## Cer with a 23:1 acyl chain

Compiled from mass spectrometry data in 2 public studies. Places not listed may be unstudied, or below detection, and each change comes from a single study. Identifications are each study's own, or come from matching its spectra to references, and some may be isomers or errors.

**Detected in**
* epididymal adipose tissue (Mus musculus); 1 study
* cerebral cortex (Mus musculus); 1 study
* liver (Mus musculus); 1 study
* skeletal muscle (Mus musculus); 1 study